## NAPA, NSF attachment protein alpha, Canis lupus

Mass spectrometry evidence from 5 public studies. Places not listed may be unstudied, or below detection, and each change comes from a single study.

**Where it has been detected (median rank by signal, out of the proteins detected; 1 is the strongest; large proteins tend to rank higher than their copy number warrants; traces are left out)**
- cerebrospinal fluid: no. 93 of 1000 (1 study)
- endothelial colony-forming cells: no. 540 of 7200 (1 study)
- mammary tumor: no. 1100 of 2000 (1 study)

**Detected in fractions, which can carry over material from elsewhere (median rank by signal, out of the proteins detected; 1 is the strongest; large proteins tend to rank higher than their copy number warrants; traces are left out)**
- dog uterine stromal cells, extracellular vesicles: no. 390 of 2200 (1 study)
- jejunum, mucus: no. 850 of 3500 (1 study)
- distal colon, mucus: no. 910 of 3600 (1 study)
- duodenum, mucus: no. 960 of 3300 (1 study)